Ranbp10, Ran-binding protein 10, Mus musculus

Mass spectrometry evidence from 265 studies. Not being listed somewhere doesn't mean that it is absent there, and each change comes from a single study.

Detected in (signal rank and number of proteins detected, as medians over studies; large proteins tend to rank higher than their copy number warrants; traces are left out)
E0771 cells	no. 1200 of 6000 (1 study)
tenocytes	no. 1700 of 6200 (1 study)
small intestine	no. 1800 of 6900 (1 study)
nucleus pulposus	no. 1600 of 4300 (1 study)
NSC-34 cells	no. 2100 of 6300 (1 study)
saliva	no. 1400 of 2700 (1 study)
bone marrow	no. 2200 of 6200 (3 studies, 1800 to 2700)
N9 microglia	no. 2200 of 6300 (1 study)
IMG microglial cells	no. 2500 of 7700 (2 studies, 2300 to 2700)
immortalized macrophages	no. 1700 of 3400 (2 studies, 1200 to 2200)
podocytes	no. 2500 of 7400 (1 study)
hepatoma cells	no. 2700 of 8600 (1 study)
reticulocytes	no. 1300 of 2000 (1 study)
immortalized bone marrow-derived macrophages	no. 1900 of 3900 (4 studies, 1400 to 2600)
osteoclasts	no. 1800 of 3400 (1 study)
CGR8 cells	no. 2300 of 6000 (1 study)
preosteoclasts	no. 2300 of 5600 (1 study)
naive CD4+ T cells	no. 2100 of 4200 (2 studies, 1900 to 2300)
MH22a cells	no. 2600 of 6300 (1 study)
cortical astrocytes	no. 2700 of 6500 (1 study)
midbrain	no. 2400 of 5100 (1 study)
spleen	no. 3000 of 7800 (8 studies, middle half 2200 to 3300)
J774A.1 cells	no. 2600 of 5900 (1 study)
lung adenocarcinoma cells	no. 2600 of 5500 (1 study)
lineage-negative bone marrow cells	no. 2200 of 4000 (1 study)
BV-2 cells	no. 3000 of 7100 (2 studies, 2800 to 3100)
cultured microglia	no. 2900 of 7000 (1 study)
mini-oocytes	no. 2700 of 6000 (1 study)
mIMCD-3 cells	no. 2500 of 5100 (2 studies, 2400 to 2700)
bone marrow-derived macrophages	no. 2800 of 6200 (8 studies, middle half 2400 to 3300)
bEnd.3 cells	no. 2600 of 5300 (2 studies, 2500 to 2800)
paw skin	no. 3000 of 6900 (2 studies, 2800 to 3200)
pelvis	no. 2800 of 6100 (1 study)
MutuDC cells	no. 3000 of 6400 (1 study)
activated CD4+ T cells	no. 2600 of 4600 (2 studies, 2200 to 2900)
embryonic fibroblasts	no. 3000 of 6500 (16 studies, middle half 2700 to 3500)
gastruloids	no. 2800 of 5500 (1 study)
BMA3.1A7 cells	no. 2800 of 5500 (1 study)
femur	no. 3000 of 6200 (1 study)
ML-1 cells	no. 3200 of 7000 (1 study)
macrophages	no. 2900 of 5500 (2 studies, 2800 to 2900)
neocortex	no. 2800 of 5100 (1 study)
forearm bone	no. 3100 of 6400 (1 study)
gonadal white adipocytes	no. 3500 of 7600 (1 study)
pancreatic cancer organoids	no. 2800 of 5100 (1 study)
activated B cells	no. 3500 of 7800 (2 studies, 3300 to 3800)
spinal cord macrophages	no. 3700 of 8400 (1 study)
GT1-7 cells	no. 2600 of 4200 (1 study)
B16-F10 cells	no. 3500 of 7400 (1 study)
round spermatids	no. 3200 of 6100 (2 studies, 2800 to 3600)
fibroblasts	no. 3300 of 6400 (2 studies, 2600 to 3900)
microglia	no. 3400 of 7000 (5 studies, 2800 to 4300)
glomeruli	no. 4100 of 9700 (1 study)
CD4+ T cells	no. 3500 of 7100 (7 studies, 2300 to 3600)
glomerulus	no. 3300 of 6300 (3 studies, 3200 to 4100)
preCFU-E bone marrow progenitors	no. 2800 of 4400 (1 study)
sciatic nerve	no. 3500 of 7000 (3 studies, 3400 to 4500)
blood progenitor cells	no. 3800 of 8300 (1 study)
Th2 cells	no. 3500 of 7100 (1 study)
LM3 cells	no. 3200 of 5800 (1 study)
somites	no. 3700 of 7500 (1 study)
natural killer cells	no. 2900 of 4600 (1 study)
cytotoxic T cells	no. 3200 of 5500 (2 studies, 3100 to 3300)
liver	no. 3400 of 5800 (43 studies, middle half 2800 to 3700)
kidney glomerulus	no. 4100 of 8800 (1 study)
small cell lung cancer cells	no. 3300 of 5700 (1 study)
anterior presomitic mesoderm	no. 3800 of 7500 (1 study)
RAW264.7 cells	no. 3200 of 5300 (3 studies, 2600 to 3500)
B cells	no. 3600 of 6800 (2 studies, 3500 to 3800)
pancreatic epithelial cells	no. 3300 of 5400 (1 study)
muscle stem cells	no. 3700 of 6900 (1 study)
Neuro-2a cells	no. 3800 of 7200 (2 studies, 3300 to 4300)
embryonic cerebral cortex	no. 3300 of 5300 (1 study)
subcutaneous adipose tissue	no. 4200 of 8700 (1 study)
spermatocytes	no. 3800 of 7000 (1 study)
hepatocytes	no. 3700 of 6600 (3 studies, 2100 to 3900)
dorsal root ganglion	no. 4300 of 8800 (2 studies, 4100 to 4400)
visceral adipose tissue	no. 4300 of 8700 (1 study)
posterior presomitic mesoderm	no. 3900 of 7400 (1 study)
brain	no. 3500 of 6000 (5 studies, 2900 to 6300)
C2C12 cells	no. 3600 of 6100 (2 studies, 3400 to 3700)
embryonic stem cells	no. 3400 of 5300 (16 studies, middle half 2900 to 3900)
hippocampus	no. 3600 of 6300 (8 studies, middle half 2600 to 4300)
pluripotent stem cells	no. 3900 of 7000 (1 study)
hypothalamus	no. 3600 of 6000 (1 study)
mast cells	no. 3800 of 6600 (1 study)
peritoneal macrophages	no. 3900 of 6800 (1 study)
embryo	no. 3600 of 5700 (1 study)
AML cells	no. 3500 of 5600 (1 study)
forebrain excitatory neurons	no. 3200 of 4700 (1 study)
calvarial osteoblasts	no. 3300 of 4800 (1 study)
T cells	no. 4000 of 6800 (2 studies, 3800 to 4200)
liver sinusoidal endothelial cells	no. 3900 of 6500 (1 study)
spermatogonia	no. 4100 of 7300 (1 study)
iKras PDAC cells	no. 3500 of 5100 (1 study)
cardiac outflow tract	no. 3900 of 6200 (1 study)
lung	no. 4500 of 8400 (5 studies, 920 to 6100)
heart	no. 3900 of 6500 (3 studies, 3000 to 4200)
NIH-3T3 cells	no. 3900 of 6200 (2 studies, 3300 to 4500)
intestinal epithelial cells	no. 4200 of 7300 (1 study)
CD8+ T cells	no. 4100 of 6900 (8 studies, middle half 3900 to 4600)
colon	no. 4600 of 8700 (2 studies, 3100 to 6200)
epididymal white adipose tissue	no. 4100 of 6700 (2 studies, 3900 to 4300)
Ba/F3 cells	no. 3800 of 5700 (1 study)
brown adipose tissue	no. 4500 of 7900 (1 study)
astrocytes	no. 4200 of 6800 (2 studies, 4100 to 4300)
skeletal muscle	no. 4400 of 7500 (2 studies, 3800 to 5100)
Th17 cells	no. 4000 of 6000 (1 study)
splenic red pulp macrophages	no. 4100 of 6400 (1 study)
striatum	no. 4400 of 7200 (4 studies, 2200 to 5900)
retina	no. 4500 of 7300 (1 study)
thymus	no. 4700 of 7900 (2 studies, 4500 to 4900)
pancreatic cancer cells	no. 4400 of 7100 (1 study)
cerebral cortex	no. 4400 of 6900 (4 studies, 3800 to 5700)
intestine	no. 4700 of 7800 (2 studies, 4600 to 4700)
lymph node T cells	no. 4400 of 7000 (1 study)
hippocampal neurons	no. 4600 of 7300 (2 studies, 4400 to 4700)
colon epithelial cells	no. 4600 of 7300 (2 studies)
hematopoietic progenitor cells	no. 4400 of 6600 (1 study)
MIN6 cells	no. 4900 of 8300 (1 study)
primary myoblasts	no. 4200 of 6000 (1 study)
testis	no. 4800 of 7800 (4 studies, 2300 to 5800)
kidney	no. 4900 of 7900 (5 studies, 2800 to 6700)
gonadal adipose tissue	no. 4400 of 6400 (1 study)
ovary	no. 5000 of 7900 (1 study)
Hepa 1-6 cells	no. 4900 of 7800 (1 study)
cortical neurons	no. 4700 of 6900 (3 studies, 3600 to 4800)
pancreatic islets	no. 5300 of 8500 (2 studies, 4800 to 5800)
stomach	no. 5200 of 8000 (2 studies)
thoracic aorta	no. 5500 of 7900 (1 study)
thalamus	no. 6000 of 8800 (1 study)
primary neurons	no. 6200 of 9200 (1 study)

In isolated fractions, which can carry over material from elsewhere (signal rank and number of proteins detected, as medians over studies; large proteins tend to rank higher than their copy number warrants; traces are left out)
C2C12 cells, nucleus	no. 1300 of 5800 (1 study)

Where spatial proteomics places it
cytoplasm	liver

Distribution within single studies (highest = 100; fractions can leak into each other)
morula 100, 8-cell embryo 97, blastocyst 71, 4-cell embryo 60, down to late 1-cell embryo 21
liver 100, brain 60, kidney 54
bone marrow 100, spleen 96, small intestine 48, liver 46, down to kidney 23
paw skin 100, sciatic nerve 80, dorsal root ganglion 51, dorsal spinal cord 24
fractions of neural stem cells: cytosol 100, whole 57, nucleus 35
fractions of 4T1 cells: small extracellular vesicles 100, 2800 g pellet 66, large extracellular vesicles 51, blebbisomes 26

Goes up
mouse oocytes and preimplantation embryos | 8-cell embryo vs 4-cell embryo | 1.6-fold (n=3)
splenic B cells from Cd23-cre mice activated for 24 h on CD40L-expressing feeder cells with IL-4 | Eif4a1 knockout vs wild type | 2.1-fold (n=3)
single pre-implantation mouse embryos | FOXO inhibitor vs none, both under mTOR inhibitor for 2 days | 1.6-fold (n=5)
CD8 T cells from spleen of mice | Ant2 knockout vs wild type | quantified only in Ant2 knockout (n=5)
allograft tumors of mouse melanoma cells grown in C57BL/6 mice | Ndufs4 knockout vs non-targeting control | 1.4-fold (n=4)
sorted blood reticulocytes of mice | Maea conditional knockout vs wild type | 1.6-fold (n=3)
sorted blood reticulocytes of mice | Ube2h conditional knockout vs wild type | 2-fold (n=3)
sorted blood reticulocytes of mice | Ypel5 conditional knockout vs wild type | 1.3-fold (n=3)
sorted blood reticulocytes of mice | Ube2h conditional knockout (Vav1-Cre) vs wild type | 2.6-fold (n=3)
sorted blood reticulocytes of mice | Maea conditional knockout (Vav1-Cre) vs wild type | 2.6-fold (n=2)

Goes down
C2C12 mouse myotubes | T-cadherin siRNA vs control siRNA | 1.7-fold (n=4)
NP-40 soluble fraction of left ventricles of 14-17 week old mice | Rbm20 R636Q knock-in vs wild type | 1.4-fold (n=6)
oocytes isolated from mouse ovaries | postnatal day 15 vs day 10 | 2.7-fold (n=6)
sorted male germ cells from mouse testis | zygotene vs leptotene spermatocytes | 1.9-fold (n=3)
spleen of C57BL/6J mice | 4 weeks vs 1 week of age | 2.1-fold (n=10)
spleen of C57BL/6J mice | 8 weeks vs 4 weeks of age | 1.8-fold (n=10)

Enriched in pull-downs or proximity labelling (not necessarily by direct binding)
anti-FLAG pull-downs from mouse C2C12 myotubes expressing FLAG-C18ORF25 vs anti-FLAG pull-downs from mouse C2C12 myotubes expressing FLAG-GFP | FLAG-C18ORF25 pull-down vs FLAG-GFP alone, basal state | 3.5-fold (n=4)
anti-GFP pull-downs from mouse CAD cells | IRSp53-GFP pull-down vs GFP alone, both untreated | quantified only in IRSp53 untreated (n=5)
anti-KLF5 and control IgG immunoprecipitations from mouse E14 embryonic stem cells | KLF5 antibody pull-down vs IgG control | quantified only in ESC KLF5 (n=3)
immunoprecipitates from mouse hippocampus extract | anti-α1 IP vs anti-Gria2/3 control IP | 2.2-fold (n=4)
immunoprecipitates from mouse olfactory bulb extract | anti-α1 IP vs anti-Gria2/3 control IP | 2.3-fold (n=4)

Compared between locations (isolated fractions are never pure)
Mus musculus nuclear extract | kidney vs liver, ZT4 | 2.1-fold lower (n=3)
Mus musculus nuclear extract | kidney vs liver, ZT7 | 2.3-fold lower (n=3)
Mus musculus | liver vs brain | 1.7-fold higher (n=2)
mouse neural stem cells | nucleus vs whole cell input | 1.6-fold lower (n=4)
mouse neural stem cells | nucleus vs cytosol | 2.9-fold lower (n=4)

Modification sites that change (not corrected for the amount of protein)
S29 phosphorylation (Q6VN19): mouse Ba/F3 pro-B cells expressing JAK2 | ruxolitinib and EPO vs EPO alone, wild-type JAK2 | quantified only in WT EPO (n=4)
S358 phosphorylation (Q6VN19): mouse Ba/F3 pro-B cells expressing JAK2 | ruxolitinib and EPO vs EPO alone, wild-type JAK2 | 1.9-fold lower (n=4)
S361 phosphorylation (Q6VN19): mouse embryonic stem cells (E14TG2a) differentiated towards epiblast-like cells | 1 h of epiblast-like cell induction vs untreated | 5.4-fold higher (n=4)
S361 phosphorylation (Q6VN19): mouse embryonic stem cells (E14TG2a) differentiated towards epiblast-like cells | 6 h of epiblast-like cell induction vs untreated | 6.1-fold higher (n=4)
S361 phosphorylation (Q6VN19): mouse embryonic stem cells (E14TG2a) differentiated towards epiblast-like cells | 24 h of epiblast-like cell induction vs untreated | 6.7-fold higher (n=4)
S361 phosphorylation (Q6VN19): mouse embryonic stem cells (E14TG2a) differentiated towards epiblast-like cells | 72 h of epiblast-like cell induction vs untreated | 7.5-fold higher (n=4)
S361 phosphorylation (UID191430): mouse IB10 embryonic stem cells | 0.1 Gy X-rays vs unirradiated, 0.5 h after irradiation | 5.3-fold higher (n=6)
S361 phosphorylation (Q6VN19): hearts of 15-week-old male FVB mice | ErbB2 knock-in with ERRα knockout vs wild type | quantified only in KI:KO (n=5)
S365 phosphorylation (Q6VN19): 3T3-L1 adipocytes differentiated in culture from fibroblasts | BCNU and auranofin (2 h) vs untreated, both without insulin | 2.2-fold lower (n=4)
S365 phosphorylation (Q6VN19): left ventricle tissue of adult mice | enalapril and metoprolol vs saline, in sham-operated mice | 2.3-fold higher (n=6)
S365 phosphorylation (Q6VN19): liver of mice | long-acting glucagon analogue vs vehicle, chow diet | 1.5-fold lower (n=4)
S365 phosphorylation (Q6VN19): liver of mice | long-acting glucagon analogue vs vehicle, wild type on high-fat diet | 2-fold lower (n=4)
S369 phosphorylation (Q6VN19): mouse Ba/F3 pro-B cells expressing JAK2 V617F | Ybx1 shRNA knockdown vs non-targeting shRNA | 2.2-fold higher (n=4)
S386 phosphorylation (Q6VN19): mouse 3T3-L1 adipocytes differentiated in culture | dexamethasone vs untreated, both insulin-stimulated | 2.1-fold lower (n=4)
S386 phosphorylation (Q6VN19): mouse 3T3-L1 adipocytes differentiated in culture | dexamethasone vs untreated, both unstimulated | 2.5-fold lower (n=4)
S490 phosphorylation (Q6VN19): ULK1/ULK2 double knockout mouse embryonic fibroblasts | HBSS starvation (1 h) vs fed DMEM, in ULK1-re-expressing cells | 2.6-fold higher (n=5)
S490 phosphorylation (UID49998): mouse IB10 embryonic stem cells | 1 Gy X-rays vs unirradiated, 5 min after irradiation | 1.7-fold higher (n=6)
S490 phosphorylation (Q6VN19): mouse NIH3T3 cell clones stably expressing human Erk1 | day 3 vs day 1 after plating, wild-type Erk1 | 2.2-fold higher (n=3)
S490 phosphorylation (Q6VN19): mouse NIH3T3 cell clones stably expressing human Erk1 | day 3 vs day 1 after plating, Erk1 R84H | 2-fold higher (n=3)
Y462 phosphorylation (Q6VN19): mouse 3T3-L1 adipocytes differentiated in culture | dexamethasone vs untreated, both insulin-stimulated | 1.8-fold lower (n=4)
Y462 phosphorylation (Q6VN19): mouse 3T3-L1 adipocytes differentiated in culture | dexamethasone vs untreated, both unstimulated | 2-fold lower (n=4)